# clec-50 – C-type LECtin in Caenorhabditis elegans

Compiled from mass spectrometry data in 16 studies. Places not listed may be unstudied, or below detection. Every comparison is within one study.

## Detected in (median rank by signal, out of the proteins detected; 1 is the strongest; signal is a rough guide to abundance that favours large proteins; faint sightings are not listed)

• young adult; no. 1100 of 4900 (1 study)
• intestine; no. 890 of 2100 (1 study)
• whole body; no. 1400 of 5100 (5 studies, 620 to 2800)
• larva; no. 1500 of 3300 (1 study)
• whole animal; no. 1900 of 4100 (2 studies, 780 to 3000)
• whole organism; no. 2000 of 4500 (5 studies, 1300 to 3500)

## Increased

• whole L1 larvae of Caenorhabditis elegans (wild type N2) | UV-B (60 mJ/cm2, 6 h) vs mock treatment | 2.6-fold (n=5)
• whole L1 larvae of Caenorhabditis elegans lin-52(n771) mutants | UV-B (60 mJ/cm2, 6 h) vs mock treatment | 2-fold (n=5)
• whole daf-2(e1370) mutant Caenorhabditis elegans larvae | L3 larvae (exiting dauer) vs dauer larvae | quantified only in L3 larva (n=3)
• whole adult C. elegans worms | day 5 vs day 1 of adulthood, wild type | 1.7-fold (n=4)

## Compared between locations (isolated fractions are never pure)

• Caenorhabditis elegans | gonad vs intestine, single-worm tissue | 8.3-fold lower (n=6)
• Caenorhabditis elegans | gonad vs intestine, tissue pooled from five worms | 9.4-fold lower (n=4)
• Caenorhabditis elegans | gonad vs intestine | 20-fold lower (n=3)